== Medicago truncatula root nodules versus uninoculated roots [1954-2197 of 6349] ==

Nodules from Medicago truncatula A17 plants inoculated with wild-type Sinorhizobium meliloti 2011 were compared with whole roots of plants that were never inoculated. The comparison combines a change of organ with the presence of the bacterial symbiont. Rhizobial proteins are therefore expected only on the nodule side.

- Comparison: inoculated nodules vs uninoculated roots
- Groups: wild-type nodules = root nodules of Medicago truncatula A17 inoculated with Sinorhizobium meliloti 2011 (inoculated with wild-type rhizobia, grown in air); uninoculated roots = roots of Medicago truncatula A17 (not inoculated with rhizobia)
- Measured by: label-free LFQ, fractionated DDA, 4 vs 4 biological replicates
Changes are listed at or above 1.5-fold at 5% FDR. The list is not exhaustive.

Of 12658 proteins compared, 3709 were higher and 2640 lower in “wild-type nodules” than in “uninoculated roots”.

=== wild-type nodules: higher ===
Id	Protein	Matched species	Fold
feuP	Response regulators consisting of a CheY-like receiver domain and a winged-helix DNA-binding domain protein	Sinorhizobium meliloti	15x
iolE	Putative myo-inositol catabolism protein	Sinorhizobium meliloti	15x
repA3	putative replication protein	Sinorhizobium meliloti	14x
11442868	Adipocyte plasma membrane-associated-like protein	Medicago truncatula	14x
11411106	ERD (Early-responsive to dehydration stress) family protein	Medicago truncatula	14x
25501912	Substrate carrier family protein	Medicago truncatula	14x
cycH	Cytochrome C-type biogenesis transmembrane protein	Sinorhizobium meliloti	14x
ribF	putative riboflavin biosynthesis protein RibF	Sinorhizobium meliloti	14x
prmA	Putative ribosomal protein L11 methyltransferase	Sinorhizobium meliloti	14x
ID:35966696	Hypothetical protein	Sinorhizobium meliloti	14x
ID:35965579	putative sensor histidine kinase	Sinorhizobium meliloti	14x
11405926	Lipid transfer protein	Medicago truncatula	14x
MTR_1g012620	Myosin heavy chain-like protein	Medicago truncatula	13x
11423895	Signal peptidase complex subunit 3	Medicago truncatula	13x
11418784	FAD linked oxidase, N-terminal	Medicago truncatula	13x
ID:35969126	Putative sugar isomerase	Sinorhizobium meliloti	13x
25479643	Caffeic acid O-methyltransferase	Medicago truncatula	13x
11419220	Peptide N-acetyl-beta-D-glucosaminyl asparaginase amidase A	Medicago truncatula	13x
ID:35969135	Oxidoreductase	Sinorhizobium meliloti	13x
ID:35973399	putative omega-amino acid--pyruvate aminotransferase	Sinorhizobium meliloti	13x
11415048	Phosphoethanolamine N-methyltransferase	Medicago truncatula	13x
ID:35934496	putative sugar ABC transporter,ATP-binding protein	Sinorhizobium meliloti	13x
VPY	Protein VAPYRIN	Medicago truncatula	12x
ID:35965365	putative transmembrane protein	Sinorhizobium meliloti	12x
25489334	NAD(P)-binding rossmann-fold protein	Medicago truncatula	12x
11431334	GDSL-like lipase/acylhydrolase	Medicago truncatula	12x
25497604	NADH-ubiquinone reductase complex 1 MLRQ subunit	Medicago truncatula	12x
G7IW11	Annexin	Medicago truncatula	12x
ID:35967179	D-alanine aminotransferase	Sinorhizobium meliloti	12x
aroB	Putative 3-dehydroquinate synthase transmembrane protein	Sinorhizobium meliloti	12x
ID:35967526	hypothetical protein	Sinorhizobium meliloti	12x
ID:35966467	Diguanylate cyclase/phosphodiesterase	Sinorhizobium meliloti	11x
rirA	Transcriptional regulator of the iron limitation response	Sinorhizobium meliloti	11x
11405975	Putative transcription factor MYC/MYB	Medicago truncatula	11x
11438633	Arogenate/prephenate dehydratase	Medicago truncatula	11x
bioF	2-amino-3-ketobutyrate CoA ligase	Sinorhizobium meliloti	11x
thiC	Putative thiamine biosynthesis protein	Sinorhizobium meliloti	11x
11415678	Putative universal stress protein A	Medicago truncatula	11x
25483710	Late embryogenesis abundant protein	Medicago truncatula	11x
ID:35922007	aldehyde dehydrogenase,NAD(P)-dependent	Sinorhizobium meliloti	10x
ID:35968096	putative secretion protein	Sinorhizobium meliloti	10x
G7J2M9	CBS/octicosapeptide/phox/Bemp1 (PB1) domain protein	Medicago truncatula	10x
ID:35967264	Putative ABC transporter ATP-binding protein	Sinorhizobium meliloti	10x
ID:35967913	Putative mechanosensitive ion channel family protein	Sinorhizobium meliloti	10x
MTR_8g077150	Chaperone DnaJ-domain protein, putative	Medicago truncatula	10x
G7I4B6	Signal peptide peptidase-like protein	Medicago truncatula	10x
pccA	Putative propionyl-CoA carboxylase alpha chain	Sinorhizobium meliloti	10x
glpK	putative glycerol kinase,similar to sugar kinases protein	Sinorhizobium meliloti	10x
ID:35917892	aldehyde dehydrogenase	Sinorhizobium meliloti	10x
MTR_8g088740	Serine/Threonine kinase family protein	Medicago truncatula	10x
25493496	LRR receptor-like kinase	Medicago truncatula	10x
nifE	NifE nitrogenase molybdenum-cofactor synthesis protein	Sinorhizobium meliloti	10x
cyaF2	putative adenylate/guanylate cyclase	Sinorhizobium meliloti	9.9x
11442492	Putative 7-deoxyloganetin glucosyltransferase	Medicago truncatula	9.9x
11443550	Cytochrome P450 family 71 protein	Medicago truncatula	9.8x
ald	putative alanine dehydrogenase oxidoreductase	Sinorhizobium meliloti	9.6x
MTR_5g047260	Four ACT domain ACT domain protein which protein	Medicago truncatula	9.2x
25500994	Dishevelled/Egl-10/leckstrin domain protein	Medicago truncatula	9.2x
11426456	Cytochrome P450 family 71 protein	Medicago truncatula	9.1x
CYCLOPS	Protein CYCLOPS	Medicago truncatula	9x
11427205	Signal peptidase I	Medicago truncatula	9x
25501589	Putative transcription factor WD40-like family	Medicago truncatula	9x
A0A072TUP0	Trehalose 6-phosphate phosphatase	Medicago truncatula	8.9x
purD	putative phosphoribosylamine--glycine ligase	Sinorhizobium meliloti	8.9x
ID:35966719	Conserved hypothetical signal peptide protein containing a peptidoglycan-binding LysM domain	Sinorhizobium meliloti	8.9x
11433024	Putative molybdate transporter 1/2	Medicago truncatula	8.9x
MTR_1g094810	Calcium-dependent lipid-binding (CaLB domain) family protein	Medicago truncatula	8.9x
G7LJD6	CTP synthase	Medicago truncatula	8.8x
G7KSV7	Myb/SANT-like DNA-binding domain protein	Medicago truncatula	8.8x
MTR_2g023910	Fungal proteinase A, aspartic proteinase superfamily protein	Medicago truncatula	8.4x
ID:35965391	hypothetical protein	Sinorhizobium meliloti	8.4x
ID:35968899	putative ABC transporter ATP-binding transmembrane protein	Sinorhizobium meliloti	8.3x
ID:35973350	Hypothetical protein	Sinorhizobium meliloti	8.2x
MTR_3g106430	Flotillin-like	Medicago truncatula	7.8x
11418835	3,4-dihydroxy-2-butanone 4-phosphate synthase	Medicago truncatula	7.8x
ID:35916110	ABC transporter,periplasmic solute-binding protein	Sinorhizobium meliloti	7.7x
25482617	Hydroxyproline-rich glycoprotein family protein	Medicago truncatula	7.7x
25490587	HXXXD-type acyl-transferase family protein	Medicago truncatula	7.7x
MTR_5g081900	Microsomal signal peptidase 25 kDa subunit	Medicago truncatula	7.6x
A0A072U5M5	Putative NAD(P)H oxidase (H(2)O(2)-forming)	Medicago truncatula	7.5x
25495287	2-aminoethanethiol dioxygenase-like protein	Medicago truncatula	7.5x

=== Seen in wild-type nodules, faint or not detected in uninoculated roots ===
Id	Protein name	Organism	Replicates detected
ID:35967851	Putative peptide-binding periplasmic ABC transporter	Sinorhizobium meliloti	4/4
ID:35965664	hypothetical protein	Sinorhizobium meliloti	4/4
dapA1	Putative dihydrodipicolinate synthase	Sinorhizobium meliloti	4/4
ID:35965959	Putative deoxycytidine triphosphate deaminase	Sinorhizobium meliloti	4/4
ID:35966614	putative glycine betaine ABC transporter,permease	Sinorhizobium meliloti	4/4
ID:35966325	hypothetical protein	Sinorhizobium meliloti	4/4
ID:35967588	hypothetical protein	Sinorhizobium meliloti	4/4
ID:35938348	hypothetical protein	Sinorhizobium meliloti	4/4
ID:35965825	hypothetical protein	Sinorhizobium meliloti	4/4
ID:35966595	Putative sensor histidine kinase transmembrane protein	Sinorhizobium meliloti	4/4
msrA3	Peptide methionine sulfoxide reductase	Sinorhizobium meliloti	4/4
ID:35968634	Putative glycine-betaine and choline ABC transporter,periplasmic solute-binding component	Sinorhizobium meliloti	4/4
ID:35966427	Putative quinone oxidoreductase	Sinorhizobium meliloti	4/4
lpxB	putative lipid-A-disaccharide synthase	Sinorhizobium meliloti	4/4
ID:35936429	Putative ABC transporter	Sinorhizobium meliloti	4/4
ID:35967944	Phage-related repressor protein C	Sinorhizobium meliloti	4/4
syrB3	SyrB3 regulator	Sinorhizobium meliloti	4/4
ID:35917517	decarboxylase (lysine,ornithine,arginine)	Sinorhizobium meliloti	4/4
pgl	6-phosphogluconolactonase	Sinorhizobium meliloti	4/4
trpA	putative tryptophan synthase alpha chain	Sinorhizobium meliloti	4/4
tme	NADP-dependent malic enzyme protein	Sinorhizobium meliloti	4/4
ID:35938330	Putative sugar ABC transporter	Sinorhizobium meliloti	4/4
MTR_8g069310	Nodule Cysteine-Rich (NCR) secreted peptide	Medicago truncatula	4/4
ID:35968640	hypothetical protein	Sinorhizobium meliloti	4/4
MTR_3g436500	Nodule Cysteine-Rich (NCR) secreted peptide	Medicago truncatula	4/4
aidB	Putative acyl-CoA dehydrogenase	Sinorhizobium meliloti	4/4
recR	putative recombination protein	Sinorhizobium meliloti	4/4
ID:35967666	hypothetical protein	Sinorhizobium meliloti	4/4
11443823	Uncharacterized protein	Medicago truncatula	4/4
ID:35966834	putative transmembrane protein	Sinorhizobium meliloti	4/4
ID:35968627	Transcription regulator GntR family	Sinorhizobium meliloti	4/4
thuB	Putative oxidoreductase involved in trehalose catabolism	Sinorhizobium meliloti	4/4
trmD	putative tRNA guanine-N1-methyltransferase	Sinorhizobium meliloti	4/4
ID:35968460	hypothetical protein	Sinorhizobium meliloti	4/4
recN	putative DNA repair protein	Sinorhizobium meliloti	4/4
lnt	Apolipoprotein N-acyltransferase (acid-inducible gene) transmembrane	Sinorhizobium meliloti	4/4
ID:35917070	putative D-isomer specific 2-hydroxyacid dehydrogenase	Sinorhizobium meliloti	4/4
11443589	Papain family cysteine protease	Medicago truncatula	4/4
gcvH	putative glycine cleavage system H	Sinorhizobium meliloti	4/4
ID:35967091	hypothetical protein	Sinorhizobium meliloti	4/4
ID:35969263	hypothetical protein	Sinorhizobium meliloti	4/4
glxC	Putative glutamate synthase alpha subunit	Sinorhizobium meliloti	4/4
helO	ATP-dependent helicase	Sinorhizobium meliloti	4/4
ID:35917714	Transcriptional regulator,MucR family	Sinorhizobium meliloti	4/4
ID:35965398	Putative amino-acid permease	Sinorhizobium meliloti	4/4
ID:35935441	Putative transcriptional regulator	Sinorhizobium meliloti	4/4
ID:35968389	Hypothetical protein	Sinorhizobium meliloti	4/4
senC	Putative electron transport protein SCO1/SenC,cytochrome C oxidase assembly factor	Sinorhizobium meliloti	4/4
ID:35968402	putative transmembrane protein	Sinorhizobium meliloti	4/4
ID:35968875	hypothetical protein	Sinorhizobium meliloti	4/4
MTR_2g104570	Nodule Cysteine-Rich (NCR) secreted peptide	Medicago truncatula	4/4
11446393	GRF zinc finger protein	Medicago truncatula	4/4
ID:35966531	putative alcohol dehydrogenase	Sinorhizobium meliloti	4/4
ID:35936465	hypothetical protein,transthyretin-like protein	Sinorhizobium meliloti	4/4
ID:35968054	hypothetical protein	Sinorhizobium meliloti	4/4
ID:35920230	Hypothetical protein	Sinorhizobium meliloti	4/4
gmk	putative guanylate kinase	Sinorhizobium meliloti	4/4
gor	putative glutathione reductase	Sinorhizobium meliloti	4/4
hutC	Putative histidine utilization repressor transcription regulator	Sinorhizobium meliloti	4/4
uxuB	putative mannitol dehydrogenase	Sinorhizobium meliloti	4/4
cobC	putative threonine-phosphate decarboxylase	Sinorhizobium meliloti	4/4
melA	Alpha-galactosidase,melibiase	Sinorhizobium meliloti	4/4
ID:35934538	Putative TRAP-type quinic acid transporter,small permease component	Sinorhizobium meliloti	4/4
ID:35968750	hypothetical protein	Sinorhizobium meliloti	4/4
ID:35935793	hypothetical protein	Sinorhizobium meliloti	4/4
hemF	putative coproporphyrinogen III oxidase,aerobic protein	Sinorhizobium meliloti	4/4
ID:35966682	hypothetical protein	Sinorhizobium meliloti	4/4
nodP1	NodP1 ATP-sulfurylase small subunit	Sinorhizobium meliloti	4/4
A0A072UEU5	ATP-binding protein, putative	Medicago truncatula	4/4
gntK	Gluconokinase	Sinorhizobium meliloti	4/4
ID:35967668	putative transmembrane protein	Sinorhizobium meliloti	4/4
MtN9	Matrixin family protein	Medicago truncatula	4/4
def2	Putative polypeptide deformylase	Sinorhizobium meliloti	4/4
ID:35966518	hypothetical protein	Sinorhizobium meliloti	4/4
murI	putative glutamate racemase	Sinorhizobium meliloti	4/4
aspC	Aspartate aminotransferase	Sinorhizobium meliloti	4/4
25487011	Nodule-specific Glycine Rich Peptide	Medicago truncatula	4/4
ID:35967277	hypothetical protein	Sinorhizobium meliloti	4/4
ID:35965280	Putative D-fucose,pyruvic acid or L-fucose ABC transporter,periplasmic substrate-binding component	Sinorhizobium meliloti	4/4
ID:35965645	hypothetical protein	Sinorhizobium meliloti	4/4
gst12	putative glutathione S-transferase	Sinorhizobium meliloti	4/4

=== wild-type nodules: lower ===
Id	Accession	Name	Fold
11432427	G7J8F5	Ferredoxin-like protein	3.3x
MTR_8g092670	G7LC97	Uncharacterized protein	3.3x
G7J0S0	G7J0S0	Gamma interferon inducible lysosomal thiol reductase	3.3x
25500443	A0A072TLH1	Beta-galactosidase	3.3x
25496962	A0A072UBK0	ABC transporter B family protein	3.3x
11443267	G7IGC8	Serine/Threonine kinase family protein	3.3x
G7L1V8	G7L1V8	Aldo/keto reductase family oxidoreductase	3.3x
G7LCS5	G7LCS5	Putative transcription factor WD40-like family	3.3x
11428187	A2Q3K8	Carboxy-terminal region remorin	3.3x
MTR_0006s0140	A0A072TL48	LRR and NB-ARC domain disease resistance protein	3.3x
25495172	A0A072UGE8	Formate dehydrogenase, mitochondrial	3.3x
11431516	B7FNC9	HVA22-like protein	3.3x
11411965	G7JXS6	Phototropic-responsive NPH3 family protein	3.3x
TIL	Q38JC8	Temperature-induced lipocalin	3.3x
25482426	A0A072VEN6	Transmembrane protein, putative	3.3x
A0A072VMI2	A0A072VMI2	Guanine nucleotide-binding protein subunit gamma 2	3.3x
11409419	G7L6H6	Glutathione S-transferase, amino-terminal domain protein	3.3x
11445320	G7J1F5	Glycerophosphoryl diester phosphodiesterase family protein	3.3x
G7L3I0	G7L3I0	Malic enzyme	3.3x
11442282	G7J2T2	Monomeric form sarcosine oxidase	3.3x
25499460	A0A072U3B3	Harpin-induced-like protein	3.3x
11420505	G7JGY3	Glycoside hydrolase family 17 protein	3.2x
25502278	A0A072TX17	Plant invertase/pectin methylesterase inhibitor	3.2x
Araf1	D7RIC7	Alpha-L-arabinofuranosidase	3.2x
MTR_4g117660	A0A072URB1	Amine oxidase	3.2x
11440203	G7JL33	Aldo/keto reductase family oxidoreductase	3.2x
11421071	G7KHH7	Putative sirohydrochlorin ferrochelatase	3.2x
11413832	G7IJU5	Peroxidase	3.2x
G7K7R3	G7K7R3	Tyrosine kinase family protein	3.2x
11413087	G7I8E2	Calcium-dependent kinase	3.2x
25493509	A0A072UR30	Carbohydrate-binding protein of the ER protein	3.2x
25485269	G8A0W8	Cysteine-rich receptor-kinase-like protein	3.2x
25492780	A0A072ULD0	Plasma-membrane choline transporter family protein	3.2x
25502630	A0A072TS26	Receptor-like serine/threonine-protein kinase	3.2x
25494052	A0A072URD0	Glycosyltransferase	3.2x
25496611	A0A072UAI0	Oxidoreductase family, NAD-binding rossmann fold protein	3.2x
11420442	G7J7R2	Dehydrin	3.2x
25499667	A0A072UFD9	Epoxide hydrolase	3.2x
25497928	B7FK85	Putative thioredoxin-like ferredoxin	3.2x
25487305	I3SQ86	Branched-chain-amino-acid aminotransferase-like protein	3.2x
11418160	G7I3K8	Putative WEB family protein	3.2x
G7L0H2	G7L0H2	Hsp20/alpha crystallin family protein	3.2x
G7J9K5	G7J9K5	1-aminocyclopropane-1-carboxylate oxidase	3.2x
25492145	A0A072UJ32	Cytochrome P450 family 71 protein	3.2x
25488136	A0A072V7E7	Uncharacterized protein	3.2x
A0A072USE4	A0A072USE4	1-deoxy-D-xylulose-5-phosphate synthase	3.2x
11438023	G7IUY5	Cytochrome P450 family 71 protein	3.2x
11406760	G7LHX9	Protease inhibitor/seed storage/LTP family protein	3.1x
25499788	A0A072TWA8	Lipid transfer protein	3.1x
AHC2	Q84RD8	Adenosylhomocysteinase	3.1x
11413855	G7IJV0	Peroxidase	3.1x
G7IKW8	G7IKW8	Putative stress up-regulated Nod 19	3.1x
11409184	G7IB92	Abscisic acid receptor	3.1x
SEO-F3	E2FKJ2	Putative sieve element occlusion	3.1x
A0A072V056	A0A072V056	Enhanced disease susceptibility protein	3.1x
11435891	G7L3K6	Calcium-dependent lipid-binding (CaLB domain) family protein	3.1x
11421701	G7J195	Pmr5/Cas1p GDSL/SGNH-like acyl-esterase family protein	3.1x
11406473	G7JRH3	Putative tetraspanin/Peripherin	3.1x
25481906	A0A072VDZ3	Sulfate transporter-like protein	3.1x
25483937	A0A072VKJ5	Putative small monomeric GTPase	3.1x
MTR_4g094208	A0A072UN34	Protein phosphatase 2C-like protein	3.1x
MTR_1g030820	I3T9Y8	Polyketide cyclase/dehydrase and lipid transporter	3.1x
G7K2D1	G7K2D1	Putative spermidine synthase	3.1x
25497288	A0A072UCB3	Late embryogenesis abundant protein	3.1x
25482161	I3SQ79	Uncharacterized protein	3.1x
11432783	G7I2N9	Carboxy-terminal processing peptidase-like protein	3.1x
G7K0W2	G7K0W2	Mn-specific cation diffusion facilitator transporter MTP8.1	3.1x
MTR_5g028750	G7KAZ7	CC-NBS-LRR resistance protein, putative	3.1x
11413056	G7JKP6	Abscisic acid receptor	3.1x
MTR_7g029030	A0A072TWY1	Peroxidase	3.1x
11443413	G7LBU0	NAD(P)-binding rossmann-fold protein	3.1x
MTR_4g080140	G7JCN3	Aspartate aminotransferase	3.1x
25501662	A0A072TST1	Wall associated kinase-like protein	3.1x
MTR_1g112780	A0A072W2C4	FAD/NAD(P)-binding oxidoreductase family protein	3.1x
11408752	G7IBR0	ABC transporter B family protein	3.1x
11409983	G7IJN7	Plastocyanin-like domain protein	3.1x
25492519	A0A072UKB8	Protein phosphatase 2C family protein	3.1x
11426236	G7L3E0	DUF247 domain protein	3.1x
11424413	G7JRW4	LRR and NB-ARC domain disease resistance protein, putative	3.1x
25486318	A0A072V5I3	FAD-binding berberine family protein	3.1x
MTR_7g009820	G7KZV8	Polyvinylalcohol dehydrogenase-like protein	3.1x
25502124	A0A072TUP3	Late embryogenesis abundant protein	3.1x